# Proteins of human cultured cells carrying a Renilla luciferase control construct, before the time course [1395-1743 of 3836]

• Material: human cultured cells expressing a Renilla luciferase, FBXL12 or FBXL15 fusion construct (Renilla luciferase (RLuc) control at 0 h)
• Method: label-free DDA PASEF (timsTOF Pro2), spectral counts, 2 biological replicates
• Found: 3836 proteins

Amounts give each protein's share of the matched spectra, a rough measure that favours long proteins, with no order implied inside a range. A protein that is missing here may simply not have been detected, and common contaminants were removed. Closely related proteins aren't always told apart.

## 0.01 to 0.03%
• AAAS – Aladin
• AARS2 – Alanine--tRNA ligase, mitochondrial
• AATF – Protein AATF
• ABL1 – Tyrosine-protein kinase ABL1
• ACBD3 – Golgi resident protein GCP60
• ACTBL2 – Beta-actin-like protein 2
• ADI1 – Acireductone dioxygenase
• AFDN – Afadin
• AFG2A – ATPase family gene 2 protein homolog A
• ALDH2 – Aldehyde dehydrogenase, mitochondrial
• ANLN – Anillin
• ANXA4 – Annexin A4
• AP1B1 – AP-1 complex subunit beta-1
• AP2A2 – AP-2 complex subunit alpha-2
• AP3B1 – AP-3 complex subunit beta-1
• APOBEC3C – DNA dC->dU-editing enzyme APOBEC-3C
• ARFGAP2 – ADP-ribosylation factor GTPase-activating protein 2
• ARL1 – ADP-ribosylation factor-like protein 1
• ARPC2 – Actin-related protein 2/3 complex subunit 2
• ARPC3 – Actin-related protein 2/3 complex subunit 3
• ATP5MK – ATP synthase F(0) complex subunit k, mitochondrial
• ATP6V1E1 – V-type proton ATPase subunit E 1
• ATP6V1H – V-type proton ATPase subunit H
• AURKA – Aurora kinase A
• BCAT1 – Branched-chain-amino-acid aminotransferase, cytosolic
• BOLA2 – BolA-like protein 2
• BRAT1 – Integrator complex assembly factor BRAT1
• BTK – Tyrosine-protein kinase BTK
• BUB1B – Mitotic checkpoint serine/threonine-protein kinase BUB1 beta
• BUD31 – Protein BUD31 homolog
• C11orf54 – Ester hydrolase C11orf54
• C9orf78 – Splicing factor C9orf78
• CAST – Calpastatin
• CAVIN1 – Caveolae-associated protein 1
• CBX1 – Chromobox protein homolog 1
• CCDC124 – Coiled-coil domain-containing protein 124
• CDK12 – Cyclin-dependent kinase 12
• CDK5 – Cyclin-dependent kinase 5
• CDKAL1 – Threonylcarbamoyladenosine tRNA methylthiotransferase
• CERS2 – Ceramide synthase 2
• CHCHD2P9/CHCHD2 – Putative coiled-coil-helix-coiled-coil-helix domain-containing protein CHCHD2P9, mitochondrial
• CHTOP – Chromatin target of PRMT1 protein
• CIAO1 – Probable cytosolic iron-sulfur protein assembly protein CIAO1
• CIRBP – Cold-inducible RNA-binding protein
• CLNS1A – Methylosome subunit pICln
• CLPTM1 – Putative lipid scramblase CLPTM1
• CLPX – ATP-dependent clpX-like chaperone, mitochondrial
• CMTR1 – Cap-specific mRNA (nucleoside-2'-O-)-methyltransferase 1
• COA7 – Cytochrome c oxidase assembly factor 7
• COPE – Coatomer subunit epsilon
• COPS3 – COP9 signalosome complex subunit 3
• COX6B1 – Cytochrome c oxidase subunit 6B1
• CPSF7 – Cleavage and polyadenylation specificity factor subunit 7
• CTR9 – RNA polymerase-associated protein CTR9 homolog
• CUL3 – Cullin-3
• CUL5 – Cullin-5
• CWC22 – Pre-mRNA-splicing factor CWC22 homolog
• DCTD – Deoxycytidylate deaminase
• DDX10 – Probable ATP-dependent RNA helicase DDX10
• DDX20 – Probable ATP-dependent RNA helicase DDX20
• DDX27 – Probable ATP-dependent RNA helicase DDX27
• DDX54 – ATP-dependent RNA helicase DDX54
• DDX56 – Probable ATP-dependent RNA helicase DDX56
• DHX29 – ATP-dependent RNA helicase DHX29
• DIMT1 – Dimethyladenosine transferase
• DIP2B – Disco-interacting protein 2 homolog B
• DLST – Dihydrolipoyllysine-residue succinyltransferase component of 2-oxoglutarate dehydrogenase complex, mitochondrial
• DNAAF5 – Dynein axonemal assembly factor 5
• DNAJB11 – DnaJ homolog subfamily B member 11
• DNAJC10 – DnaJ homolog subfamily C member 10
• DPF2 – Zinc finger protein ubi-d4
• EDC3 – Enhancer of mRNA-decapping protein 3
• EDF1 – Endothelial differentiation-related factor 1
• EEF1A2 – Elongation factor 1-alpha 2
• EEF1E1 – Eukaryotic translation elongation factor 1 epsilon-1
• EFHD2 – EF-hand domain-containing protein D2
• EIF2B2 – Translation initiation factor eIF2B subunit beta
• EIF4A2 – Eukaryotic initiation factor 4A-II
• EIF4E – Eukaryotic translation initiation factor 4E
• ELP3 – Elongator complex protein 3
• EMG1 – Ribosomal RNA small subunit methyltransferase NEP1
• EML4 – Echinoderm microtubule-associated protein-like 4
• ENO2 – Gamma-enolase
• EPHX1 – Epoxide hydrolase 1
• EPS15 – Epidermal growth factor receptor substrate 15
• EXOSC4 – Exosome complex component RRP41
• FAHD2A – Oxaloacetate tautomerase FAHD2A, mitochondrial
• FASTKD2 – FAST kinase domain-containing protein 2, mitochondrial
• FKBP8 – Peptidyl-prolyl cis-trans isomerase FKBP8
• GATA1 – Erythroid transcription factor
• GATAD2A – Transcriptional repressor p66-alpha
• GATAD2B – Transcriptional repressor p66-beta
• GBF1 – Golgi-specific brefeldin A-resistance guanine nucleotide exchange factor 1
• GLB1 – Beta-galactosidase
• GLYR1 – Cytokine-like nuclear factor N-PAC
• GORASP2 – Golgi reassembly-stacking protein 2
• GRK2 – Beta-adrenergic receptor kinase 1
• GRPEL1 – GrpE protein homolog 1, mitochondrial
• GRSF1 – G-rich sequence factor 1
• GSE1 – Genetic suppressor element 1
• GSN – Gelsolin
• GTF3C4 – General transcription factor 3C polypeptide 4
• GTF3C5 – General transcription factor 3C polypeptide 5
• GTPBP1 – GTP-binding protein 1
• GTSF1 – Gametocyte-specific factor 1
• H2AC4/H2AC25/H2AC6 – Histone H2A type 1-B/E
• HACD3 – Very-long-chain (3R)-3-hydroxyacyl-CoA dehydratase 3
• HDDC2 – 5'-deoxynucleotidase HDDC2
• HIBADH – 3-hydroxyisobutyrate dehydrogenase, mitochondrial
• HMGN1 – Non-histone chromosomal protein HMG-14
• HNRNPH2 – Heterogeneous nuclear ribonucleoprotein H2
• HSDL2 – Hydroxysteroid dehydrogenase-like protein 2
• HTATSF1 – 17S U2 SnRNP complex component HTATSF1
• IDI1 – Isopentenyl-diphosphate Delta-isomerase 1
• IMPDH1 – Inosine-5'-monophosphate dehydrogenase 1
• ISOC2 – Isochorismatase domain-containing protein 2
• LRRC40 – Leucine-rich repeat-containing protein 40
• LSS – Lanosterol synthase
• LTN1 – E3 ubiquitin-protein ligase listerin
• LTV1 – Protein LTV1 homolog
• LYPLA2 – Acyl-protein thioesterase 2
• MAGEB1 – Melanoma-associated antigen B1
• MAGED2 – Melanoma-associated antigen D2
• MAK16 – Protein MAK16 homolog
• MANF – Mesencephalic astrocyte-derived neurotrophic factor
• MAT2B – Methionine adenosyltransferase 2 subunit beta
• MBOAT7 – Membrane-bound acylglycerophosphatidylinositol O-acyltransferase MBOAT7
• ME2 – NAD-dependent malic enzyme, mitochondrial
• METTL1 – tRNA (guanine-N(7)-)-methyltransferase
• MFN2 – Mitofusin-2
• MLEC – Malectin
• MPI – Mannose-6-phosphate isomerase
• MRPL1 – Large ribosomal subunit protein uL1m
• MRPL15 – Large ribosomal subunit protein uL15m
• MRPS27 – Small ribosomal subunit protein mS27
• MRPS9 – Small ribosomal subunit protein uS9m
• MT-CO2 – Cytochrome c oxidase subunit 2
• MTX1 – Metaxin-1
• MYL6 – Myosin light polypeptide 6
• MYO18A – Unconventional myosin-XVIIIa
• NAPG – Gamma-soluble NSF attachment protein
• NAPRT – Nicotinate phosphoribosyltransferase
• NAXE – NAD(P)H-hydrate epimerase
• NCAPH – Condensin complex subunit 2
• NCDN – Neurochondrin
• NCLN – BOS complex subunit NCLN
• NDC1 – Nucleoporin NDC1
• NDRG3 – Protein NDRG3
• NDUFA9 – NADH dehydrogenase [ubiquinone] 1 alpha subcomplex subunit 9, mitochondrial
• NDUFAF2 – NADH dehydrogenase [ubiquinone] 1 alpha subcomplex assembly factor 2
• NDUFS3 – NADH dehydrogenase [ubiquinone] iron-sulfur protein 3, mitochondrial
• NEDD8 – Ubiquitin-like protein NEDD8
• NFS1 – Cysteine desulfurase
• NIBAN2 – Protein Niban 2
• NIP7 – 60S ribosome subunit biogenesis protein NIP7 homolog
• NKRF – NF-kappa-B-repressing factor
• NLE1 – Notchless protein homolog 1
• NOC2L – Nucleolar complex protein 2 homolog
• NOL10 – Nucleolar protein 10
• NOL11 – Nucleolar protein 11
• NOP14 – Nucleolar protein 14
• NOP16 – Nucleolar protein 16
• NSUN5 – 28S rRNA (cytosine-C(5))-methyltransferase
• NT5DC1 – 5'-nucleotidase domain-containing protein 1
• NTMT1 – N-terminal Xaa-Pro-Lys N-methyltransferase 1
• NUB1 – NEDD8 ultimate buster 1
• NUDCD2 – NudC domain-containing protein 2
• NUDT4 – Diphosphoinositol polyphosphate phosphohydrolase 2
• NUFIP2 – FMR1-interacting protein NUFIP2
• NUP50 – Nuclear pore complex protein Nup50
• NUP54 – Nucleoporin p54
• NUP85 – Nuclear pore complex protein Nup85
• NUP88 – Nuclear pore complex protein Nup88
• OSBPL8 – Oxysterol-binding protein-related protein 8
• OSGEP – tRNA N6-adenosine threonylcarbamoyltransferase
• P3H1 – Prolyl 3-hydroxylase 1
• PABPN1 – Polyadenylate-binding protein 2
• PAF1 – RNA polymerase II-associated factor 1 homolog
• PAFAH1B3 – Platelet-activating factor acetylhydrolase IB subunit alpha1
• PARN – Poly(A)-specific ribonuclease PARN
• PCK2 – Phosphoenolpyruvate carboxykinase [GTP], mitochondrial
• PCLAF – PCNA-associated factor
• PCYT2 – Ethanolamine-phosphate cytidylyltransferase
• PDAP1 – 28 kDa heat- and acid-stable phosphoprotein
• PDCD5 – Programmed cell death protein 5
• PDE12 – 2',5'-phosphodiesterase 12
• PDLIM7 – PDZ and LIM domain protein 7
• PELP1 – Proline-, glutamic acid- and leucine-rich protein 1
• PFKFB2 – 6-phosphofructo-2-kinase/fructose-2,6-bisphosphatase 2
• PFKM – ATP-dependent 6-phosphofructokinase, muscle type
• PIN1 – Peptidyl-prolyl cis-trans isomerase NIMA-interacting 1
• PIP4K2A – Phosphatidylinositol 5-phosphate 4-kinase type-2 alpha
• PKN1 – Serine/threonine-protein kinase N1
• PKP3 – Plakophilin-3
• POFUT1 – GDP-fucose protein O-fucosyltransferase 1
• POLDIP2 – Polymerase delta-interacting protein 2
• POLDIP3 – Polymerase delta-interacting protein 3
• POLR1C – DNA-directed RNA polymerases I and III subunit RPAC1
• POLR1G – DNA-directed RNA polymerase I subunit RPA34
• POLR3E – DNA-directed RNA polymerase III subunit RPC5
• PPIG – Peptidyl-prolyl cis-trans isomerase G
• PPIL1 – Peptidyl-prolyl cis-trans isomerase-like 1
• PPIL4 – Peptidyl-prolyl cis-trans isomerase-like 4
• PPIP5K2 – Inositol hexakisphosphate and diphosphoinositol-pentakisphosphate kinase 2
• PPP1R12A – Protein phosphatase 1 regulatory subunit 12A
• PPP1R8 – Nuclear inhibitor of protein phosphatase 1
• PPP2R1B – Serine/threonine-protein phosphatase 2A 65 kDa regulatory subunit A beta isoform
• PPP4R2 – Serine/threonine-protein phosphatase 4 regulatory subunit 2
• PPP6R1 – Serine/threonine-protein phosphatase 6 regulatory subunit 1
• PPP6R3 – Serine/threonine-protein phosphatase 6 regulatory subunit 3
• PPT1 – Palmitoyl-protein thioesterase 1
• PPWD1 – Peptidylprolyl isomerase domain and WD repeat-containing protein 1
• PRC1 – Protein regulator of cytokinesis 1
• PRKAR1A – cAMP-dependent protein kinase type I-alpha regulatory subunit
• PRKRA – Interferon-inducible double-stranded RNA-dependent protein kinase activator A
• PRPS2 – Ribose-phosphate pyrophosphokinase 2
• PSIP1 – PC4 and SFRS1-interacting protein
• PSMD10 – 26S proteasome non-ATPase regulatory subunit 10
• PSME4 – Proteasome activator complex subunit 4
• PTCD3 – Small ribosomal subunit protein mS39
• PTPA – Serine/threonine-protein phosphatase 2A activator
• PTPN23 – Tyrosine-protein phosphatase non-receptor type 23
• PUS1 – Pseudouridylate synthase 1 homolog
• PYGL – Glycogen phosphorylase, liver form
• PYM1 – Partner of Y14 and mago
• QDPR – Dihydropteridine reductase
• QPRT – Nicotinate-nucleotide pyrophosphorylase [carboxylating]
• RAB35 – Ras-related protein Rab-35
• RAB8A – Ras-related protein Rab-8A
• RAC2 – Ras-related C3 botulinum toxin substrate 2
• RANBP9 – Ran-binding protein 9
• RBM10 – RNA-binding protein 10
• RBM12B – RNA-binding protein 12B
• RBM15 – RNA-binding protein 15
• RBM17 – Splicing factor 45
• RBM22 – Pre-mRNA-splicing factor RBM22
• RBM4 – RNA-binding protein 4
• RBM8A – RNA-binding protein 8A
• RCN2 – Reticulocalbin-2
• RDH13 – Retinol dehydrogenase 13
• REPIN1 – DNA-binding protein REPIN1
• RGS10 – Regulator of G-protein signaling 10
• RHAG – Ammonium transporter Rh type A
• RIC8A – Chaperone Ric-8A
• RNASET2 – Ribonuclease T2
• RNF40 – E3 ubiquitin-protein ligase BRE1B
• RNPS1 – RNA-binding protein with serine-rich domain 1
• ROCK2 – Rho-associated protein kinase 2
• RPA3 – Replication protein A 14 kDa subunit
• RPAP3 – RNA polymerase II-associated protein 3
• RPF2 – Ribosome production factor 2 homolog
• RPIA – Ribose-5-phosphate isomerase
• RPLP1 – Large ribosomal subunit protein P1
• RPS29 – Small ribosomal subunit protein uS14
• RTCA – RNA 3'-terminal phosphate cyclase
• SAAL1 – Protein SAAL1
• SAP18 – Histone deacetylase complex subunit SAP18
• SARS2 – Serine--tRNA ligase, mitochondrial
• SART1 – U4/U6.U5 tri-snRNP-associated protein 1
• SCAF4 – SR-related and CTD-associated factor 4
• SCAMP3 – Secretory carrier-associated membrane protein 3
• SEC24B – Protein transport protein Sec24B
• SEPTIN11 – Septin-11
• SF3B4 – Splicing factor 3B subunit 4
• SH3GL1 – Endophilin-A2
• SKP1 – S-phase kinase-associated protein 1
• SLC25A24 – Mitochondrial adenyl nucleotide antiporter SLC25A24
• SLC2A1 – Solute carrier family 2, facilitated glucose transporter member 1
• SLC2A3 – Solute carrier family 2, facilitated glucose transporter member 3
• SMARCB1 – SWI/SNF-related matrix-associated actin-dependent regulator of chromatin subfamily B member 1
• SNCG – Gamma-synuclein
• SNRPE – Small nuclear ribonucleoprotein E
• SNRPGP15/SNRPG – Putative small nuclear ribonucleoprotein G-like protein 15
• SNX1 – Sorting nexin-1
• SNX3 – Sorting nexin-3
• SNX5 – Sorting nexin-5
• SRSF11 – Serine/arginine-rich splicing factor 11
• SRSF2 – Serine/arginine-rich splicing factor 2
• SRSF5 – Serine/arginine-rich splicing factor 5
• SRSF6 – Serine/arginine-rich splicing factor 6
• SSR1 – Translocon-associated protein subunit alpha
• STAG2 – Cohesin subunit SA-2
• STAM – Signal transducing adapter molecule 1
• STAU1 – Double-stranded RNA-binding protein Staufen homolog 1
• STRBP – Spermatid perinuclear RNA-binding protein
• STT3A – Dolichyl-diphosphooligosaccharide--protein glycosyltransferase subunit STT3A
• STUB1 – E3 ubiquitin-protein ligase CHIP
• STXBP3 – Syntaxin-binding protein 3
• SURF6 – Surfeit locus protein 6
• SYAP1 – Synapse-associated protein 1
• TBL1XR1 – F-box-like/WD repeat-containing protein TBL1XR1
• TBL2 – Transducin beta-like protein 2
• TELO2 – Telomere length regulation protein TEL2 homolog
• TES – Testin
• TFB2M – Dimethyladenosine transferase 2, mitochondrial
• THOC1 – THO complex subunit 1
• TIA1 – Cytotoxic granule associated RNA binding protein TIA1
• TIMM23 – Mitochondrial import inner membrane translocase subunit Tim23
• TJP1 – Tight junction protein 1
• TMEM214 – Transmembrane protein 214
• TMEM33 – Transmembrane protein 33
• TMEM43 – Transmembrane protein 43
• TMOD3 – Tropomodulin-3
• TOE1 – Target of EGR1 protein 1
• TOP3B – DNA topoisomerase 3-beta-1
• TOR1AIP1 – Torsin-1A-interacting protein 1
• TRA2A – Transformer-2 protein homolog alpha
• TRIP10 – Cdc42-interacting protein 4
• TRIP13 – Pachytene checkpoint protein 2 homolog
• TRIR – Telomerase RNA component interacting RNase
• TRMT112 – Multifunctional methyltransferase subunit TRM112-like protein
• TTC4 – Tetratricopeptide repeat protein 4
• TUBA1A – Tubulin alpha-1A chain
• TUBA4A – Tubulin alpha-4A chain
• TXNDC12 – Thioredoxin domain-containing protein 12
• UBA5 – Ubiquitin-like modifier-activating enzyme 5
• UBAP2 – Ubiquitin-associated protein 2
• UBE2O – (E3-independent) E2 ubiquitin-conjugating enzyme
• UBE2V2 – Ubiquitin-conjugating enzyme E2 variant 2
• UBE3A – Ubiquitin-protein ligase E3A
• UBXN1 – UBX domain-containing protein 1
• UBXN4 – UBX domain-containing protein 4
• UCK2 – Uridine-cytidine kinase 2
• UFD1 – Ubiquitin recognition factor in ER-associated degradation protein 1
• UFL1 – E3 UFM1-protein ligase 1
• UGP2 – UTP--glucose-1-phosphate uridylyltransferase
• USP47 – Ubiquitin carboxyl-terminal hydrolase 47
• UTP3 – Something about silencing protein 10
• UTP6 – U3 small nucleolar RNA-associated protein 6 homolog
• VAMP7 – Vesicle-associated membrane protein 7
• VPS26A – Vacuolar protein sorting-associated protein 26A
• VPS29 – Vacuolar protein sorting-associated protein 29
• VTA1 – Vacuolar protein sorting-associated protein VTA1 homolog
• WASHC5 – WASH complex subunit 5
• WDHD1 – WD repeat and HMG-box DNA-binding protein 1
• WDR18 – WD repeat-containing protein 18
• WDR82 – WD repeat-containing protein 82
• XAB2 – Pre-mRNA-splicing factor SYF1
• YARS2 – Tyrosine--tRNA ligase, mitochondrial
• YBX3 – Y-box-binding protein 3
• YKT6 – Synaptobrevin homolog YKT6
• YME1L1 – ATP-dependent zinc metalloprotease YME1L1
• ZC3H14 – Zinc finger CCCH domain-containing protein 14
• ZC3H18 – Zinc finger CCCH domain-containing protein 18
• ZC3HC1 – Zinc finger C3HC-type protein 1
• ZCCHC8 – Zinc finger CCHC domain-containing protein 8
• ZNF638 – Zinc finger protein 638
• ZPR1 – Zinc finger protein ZPR1
• ZW10 – Centromere/kinetochore protein zw10 homolog